## PA14_42860 – Bacteriohemerythrin in Pseudomonas aeruginosa

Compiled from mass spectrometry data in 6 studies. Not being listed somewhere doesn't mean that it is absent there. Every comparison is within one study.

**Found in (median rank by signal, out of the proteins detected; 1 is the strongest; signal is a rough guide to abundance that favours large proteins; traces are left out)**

cultured cells	no. 1200 of 2600 (5 studies, 470 to 3000)

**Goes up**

6 h vs 1 h of growth, in Pseudomonas aeruginosa PA14 liquid cultures: 3.3× (n=4)
10 h vs 1 h of growth, in Pseudomonas aeruginosa PA14 liquid cultures: 2.3× (n=4)

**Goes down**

24 h carbon starvation (after nitrogen starvation) vs 48 h nitrogen starvation, in Pseudomonas aeruginosa UCBPP-PA14 cells in MOPS minimal medium: 2.1× (n=4)
nutrient-replete growth vs 48 h nitrogen starvation, in Pseudomonas aeruginosa UCBPP-PA14 cells in MOPS minimal medium: 36× (n=4)